**Mus musculus Aftph – Aftiphilin**

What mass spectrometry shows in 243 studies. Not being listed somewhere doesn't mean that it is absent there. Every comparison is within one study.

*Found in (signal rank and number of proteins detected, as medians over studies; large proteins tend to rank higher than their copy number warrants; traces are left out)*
* cortical GFP-negative cells | rank 110 of 3200 (1 study)
* quadriceps muscle | rank 190 of 4000 (1 study)
* calvarial osteoblasts | rank 930 of 4800 (1 study)
* olfactory bulb | rank 930 of 3600 (1 study)
* hepatocytes | rank 1600 of 5800 (2 studies, 84 to 3200)
* bone marrow | rank 1800 of 5800 (2 studies, 1800 to 1900)
* peritoneal mast cells | rank 1700 of 4700 (1 study)
* ML-1 cells | rank 2100 of 7000 (1 study)
* mast cells | rank 2000 of 6600 (1 study)
* round spermatids | rank 2000 of 6100 (2 studies, 1600 to 2400)
* MH22a cells | rank 2100 of 6300 (1 study)
* renal proximal tubule cells | rank 1200 of 2000 (1 study)
* lymph node T cells | rank 2300 of 7000 (1 study)
* immortalized bone marrow-derived macrophages | rank 1900 of 4800 (2 studies, 840 to 3000)
* midbrain | rank 2100 of 5100 (1 study)
* B cells | rank 2500 of 6800 (2 studies, 1900 to 3100)
* Th2 cells | rank 2600 of 7200 (1 study)
* cortical neurons (Mus musculus with West Nile virus) | rank 2200 of 4800 (1 study)
* MutuDC cells | rank 2600 of 6400 (1 study)
* colon epithelial cells | rank 2800 of 6800 (3 studies, 2400 to 3200)
* spermatocytes | rank 2900 of 7000 (1 study)
* blood progenitor cells | rank 3200 of 8300 (1 study)
* Pfa1 cells | rank 2200 of 4100 (1 study)
* Paneth cells (Mus musculus with Salmonella enterica) | rank 2400 of 4600 (1 study)
* Paneth cells | rank 2400 of 4600 (1 study)
* spleen T cells | rank 2100 of 3300 (1 study)
* Ba/F3 cells | rank 2700 of 5300 (2 studies, 2400 to 2900)
* thalamus | rank 3600 of 8800 (1 study)
* colon | rank 3600 of 8800 (3 studies, 3000 to 5600)
* forebrain | rank 3300 of 7600 (1 study)
* bone marrow monocytes | rank 2400 of 4100 (1 study)
* MIN6 cells | rank 2900 of 5600 (2 studies, 2000 to 3700)
* activated splenocytes | rank 2700 of 5000 (1 study)
* cerebral cortex | rank 3200 of 6900 (6 studies, 2400 to 4100)
* spermatogonia | rank 3300 of 7300 (1 study)
* cortical neurons | rank 2900 of 5500 (5 studies, 1400 to 3600)
* full-grown oocytes | rank 2500 of 4200 (1 study)
* activated B cells | rank 3400 of 7800 (2 studies, 3100 to 3700)
* peritoneal exudate cells | rank 2700 of 4700 (1 study)
* iKras PDAC cells | rank 2900 of 5100 (1 study)
* lung adenocarcinoma cells | rank 3000 of 5500 (1 study)
* liver | rank 3200 of 6400 (21 studies, middle half 2600 to 3800)
* intestine | rank 3500 of 7800 (2 studies, 2900 to 4200)
* striatum | rank 3100 of 5700 (5 studies, 2100 to 4800)
* bone marrow-derived macrophages | rank 3600 of 7800 (3 studies, 2400 to 3900)
* podocytes | rank 3500 of 7400 (1 study)
* lung fibroblasts | rank 3400 of 7100 (1 study)
* activated CD4+ T cells | rank 2800 of 4600 (2 studies, 2600 to 3000)
* cortex | rank 2700 of 4200 (1 study)
* embryonic fibroblasts | rank 3400 of 6500 (9 studies, middle half 2600 to 3800)
* T cells | rank 3500 of 6800 (2 studies, 3100 to 3800)
* hippocampus | rank 3100 of 5400 (12 studies, middle half 2800 to 3800)
* naive CD4+ T cells | rank 2600 of 3800 (1 study)
* BV-2 cells | rank 3400 of 6200 (3 studies, 2900 to 4900)
* retina | rank 3000 of 4800 (5 studies, 2500 to 5000)
* γδT17 cells | rank 3400 of 6100 (1 study)
* kidney | rank 3300 of 5900 (11 studies, middle half 2500 to 4000)
* spinal cord macrophages | rank 4000 of 8400 (1 study)
* brain | rank 3600 of 6900 (17 studies, middle half 2900 to 4400)
* testis | rank 3800 of 7200 (5 studies, 1800 to 4800)
* E0771 cells | rank 3400 of 6000 (1 study)
* spleen | rank 4100 of 8500 (4 studies, 2200 to 5700)
* pancreatic cancer cells | rank 3800 of 7100 (1 study)
* glomeruli | rank 4400 of 9700 (1 study)
* natural killer cells | rank 3100 of 4600 (1 study)
* Hoxb8-derived macrophages | rank 3300 of 5100 (2 studies, 2800 to 3700)
* marginal zone B cells | rank 3200 of 4900 (1 study)
* splenic marginal zone B cells | rank 3200 of 4900 (1 study)
* dentate gyrus | rank 3100 of 4700 (1 study)
* embryonic stem cells | rank 3600 of 6100 (4 studies, 2300 to 4700)
* cultured microglia | rank 3800 of 7000 (1 study)
* brown adipose tissue | rank 3600 of 6000 (2 studies, 3200 to 4000)
* mIMCD-3 cells | rank 3300 of 5100 (2 studies, 3000 to 3600)
* kidney tubules | rank 3600 of 6100 (2 studies, 3400 to 3800)
* CD8+ T cells | rank 3800 of 6800 (8 studies, middle half 3400 to 4100)
* peritoneal macrophages | rank 3900 of 6800 (1 study)
* CD4+ T cells | rank 4000 of 7100 (5 studies, 2800 to 4800)
* posterior presomitic mesoderm | rank 4200 of 7800 (1 study)
* pancreatic islets | rank 4000 of 7200 (4 studies, 1700 to 4900)
* AML cells | rank 3600 of 5600 (1 study)
* RAW264.7 cells | rank 3400 of 4900 (1 study)
* hypothalamus | rank 4000 of 6600 (4 studies, 2500 to 4800)
* prefrontal cortex | rank 3900 of 6300 (2 studies, 3700 to 4200)
* femur | rank 3900 of 6200 (1 study)
* neocortex | rank 3600 of 5100 (1 study)
* LLC cells | rank 3700 of 5500 (1 study)
* LM3 cells | rank 3800 of 5800 (1 study)
* bone marrow inflammatory monocytes | rank 4100 of 6700 (1 study)
* Th17 cells | rank 3900 of 6000 (1 study)
* liver sinusoidal endothelial cells | rank 4100 of 6500 (1 study)
* microglia | rank 4200 of 6700 (6 studies, 3500 to 5100)
* gastruloids | rank 3800 of 5500 (1 study)
* small cell lung cancer cells | rank 3900 of 5700 (1 study)
* hippocampal neurons | rank 4400 of 7300 (2 studies, 4300 to 4500)
* glomerulus | rank 4100 of 6300 (3 studies, 3900 to 4500)
* pancreas | rank 4500 of 7400 (2 studies, 4300 to 4600)
* cytotoxic T cells | rank 4200 of 6700 (4 studies, 3300 to 4300)
* cerebellum | rank 4300 of 6900 (1 study)
* anterior presomitic mesoderm | rank 4600 of 7800 (1 study)
* large intestine | rank 4500 of 7300 (1 study)
* B16-F10 cells | rank 4600 of 7400 (1 study)
* Neuro-2a cells | rank 4500 of 7200 (2 studies, 4200 to 4900)
* IMG microglial cells | rank 4700 of 7800 (2 studies, 4000 to 5400)
* NIH-3T3 cells | rank 4400 of 6800 (1 study)
* CGR8 cells | rank 4200 of 6000 (1 study)
* C2C12 cells | rank 4700 of 7200 (1 study)
* neuroblastoma tumor | rank 5000 of 8200 (2 studies, 4000 to 6000)
* embryo head | rank 4800 of 7400 (1 study)
* thymus | rank 5000 of 7900 (2 studies, 4700 to 5400)
* stomach | rank 4800 of 7100 (1 study)
* gonadal white adipocytes | rank 5000 of 7600 (1 study)
* Hepa 1-6 cells | rank 5000 of 7800 (1 study)
* dorsal root ganglion | rank 5400 of 8800 (2 studies, 5300 to 5500)
* ovary | rank 5200 of 7900 (1 study)
* primary neurons | rank 5700 of 9200 (1 study)
* lung | rank 5100 of 7400 (6 studies, 2600 to 6000)
* somites | rank 5300 of 7800 (1 study)

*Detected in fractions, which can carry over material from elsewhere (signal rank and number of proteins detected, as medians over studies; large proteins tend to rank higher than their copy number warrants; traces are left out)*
* retina outer nuclear layer, outer nuclear layer | rank 220 of 3200 (1 study)
* retina photoreceptor segments, photoreceptor segments | rank 590 of 3000 (1 study)
* kidney, nuclear extract | rank 1800 of 7200 (1 study)

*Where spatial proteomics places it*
* cytoplasm | liver

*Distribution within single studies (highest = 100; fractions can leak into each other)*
* kidney 100, small intestine 48, brain 47, liver 42, down to lung 26

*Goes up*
* B cells purified from lymph nodes of adult C57BL/6 mice | anti-CD40 + IL-4 (40 h) vs naive | 1.5x (n=3)
* CD8 T cells sorted from lymph nodes of P14 TCR-transgenic mice after in vitro peptide stimulation | PD184352 (2 uM) vs no inhibitor, both GP33-stimulated for 24 h | 1.8x (n=3)
* CD8 T cells from spleen of mice | Ant2 knockout vs wild type | quantified only in Ant2 knockout (n=5)
* cecum of adult female C57BL/6J mice | germ-free vs conventional microbiota | 6.2x (n=7)
* mouse embryonic fibroblasts and early iPSC colonies during reprogramming with Yamanaka factors | day 3 vs day 0 of reprogramming, wild-type | 1.6x (n=3)
* epiblast-like cells differentiated for 48 h from mouse J1 embryonic stem cells vs naive mouse J1 embryonic stem cells cultured in 2i/LIF | epiblast-like cells (48 h differentiation) vs naive embryonic stem cells, both wild type | 1.5x (n=3)
* hippocampus of adult mice | type 2 diabetes (DMSO vehicle) vs healthy control | quantified only in diabetic DMSO (n=4)
* mouse macrophages in culture | Neisseria OMVs (50 µg/mL, 24 h) vs PBS | 1.7x (n=3)
* sorted blood reticulocytes of mice | Ypel5 conditional knockout vs wild type | 1.5x (n=3)
* sorted blood reticulocytes of mice | Ube2h conditional knockout (Vav1-Cre) vs wild type | 2.2x (n=3)
* sorted blood reticulocytes of mice | Maea conditional knockout (Vav1-Cre) vs wild type | 2.3x (n=2)
* small intestinal crypts of young mice | dietary restriction vs ad libitum feeding | 2.9x (n=4)
* sorted male germ cells from mouse testis | zygotene vs leptotene spermatocytes | 1.5x (n=3)

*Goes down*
* mouse embryonic fibroblasts and early iPSC colonies during reprogramming with Yamanaka factors | CYLD-deficient vs wild-type, day 3 of reprogramming | 1.7x (n=3)
* mouse embryonic fibroblasts and early iPSC colonies during reprogramming with Yamanaka factors | CYLD-deficient vs wild-type, day 4 of reprogramming | 1.8x (n=3)
* Lin-negative leukemia stem cells sorted from spleens of leukemic mice | Slc6a6 (TauT) knockout vs wild type | 1.7x (n=5)
* oocyte-like cells (mini-oocytes) induced in culture from mouse embryonic stem cells vs fully grown oocytes collected from ovaries of mice | 4F mini-oocytes (day 21) vs in vivo fully grown oocytes | 4.6x (n=3)
* oocyte-like cells (mini-oocytes) induced in culture from mouse embryonic stem cells vs fully grown oocytes collected from ovaries of mice | 8F mini-oocytes (day 21) vs in vivo fully grown oocytes | 3.5x (n=3)
* primary hepatocytes isolated from liver of adult male C57BL/6NTac mice and 2D-cultured vs liver of adult male C57BL/6NTac mice | 24 h 2D culture of primary hepatocytes vs whole liver | 1.8x (n=8)

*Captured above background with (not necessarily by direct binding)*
* streptavidin pull-downs of biotinylated proteins from cortex of adult mice with astrocyte-specific AAV expression | astrocyte TurboID pull-down vs tdTomato control pull-down, both LPS-injected | 4.9x (n=3)
* streptavidin pull-downs from mouse embryonic stem cells expressing a p300 proximity-labelling fusion | biotin-labelled p300 proximity pull-down vs no-biotin control | quantified only in Plus biotin (n=6)
* pull-downs with biotinylated peptides from sciatic nerve axoplasm of mice | R3 peptide pull-down vs A3 control peptide pull-down | quantified only in R3 peptide (n=3)

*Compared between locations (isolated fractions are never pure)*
* Mus musculus | GFP-positive interneurons vs GFP-negative cells, both from sham mice | 3.2x higher (n=6)
* Mus musculus nuclear extract | kidney vs liver, ZT4 | 2.2x higher (n=3)
* Mus musculus nuclear extract | kidney vs liver, ZT7 | 2x higher (n=3)
* Mus musculus | outer nuclear layer vs photoreceptor segments, in control mice | 2.9x higher (n=6)

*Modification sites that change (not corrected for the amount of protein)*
* S151 phosphorylation (Q80WT5): mouse 3T3-L1 adipocytes differentiated in culture | chronic insulin vs untreated, both insulin-stimulated | 2x higher (n=4)
* S284 phosphorylation (Q80WT5): ULK1/ULK2 double knockout mouse embryonic fibroblasts | human ULK1 re-expression vs vector control, both starved in HBSS | 5.7x higher (n=5)
* S311 phosphorylation (Q80WT5): cultured hippocampal neurons from mouse embryos (DIV21) | high KCl (56 mM, 5 min) vs low KCl (5.6 mM, 5 min) | 1.6x higher (n=4)
* S680 phosphorylation (Q80WT5): ULK1/ULK2 double knockout mouse embryonic fibroblasts | HBSS starvation (1 h) vs fed DMEM, in ULK1-re-expressing cells | 2x higher (n=5)
* S680 phosphorylation (Q80WT5): mouse NMuMG mammary epithelial cells stably expressing the indicated construct | Fgfr2 lacking exon 18 overexpression vs GFP | 1.8x lower (n=4)
* S858 and/or S860 phosphorylation (Q80WT5): mouse Ba/F3 pro-B cells expressing JAK2 | EPO vs untreated, wild-type JAK2 | 2.3x higher (n=4)
* S858 and/or S860 phosphorylation (Q80WT5): mouse Ba/F3 pro-B cells expressing JAK2 | ruxolitinib and EPO vs EPO alone, wild-type JAK2 | quantified only in WT EPO (n=4)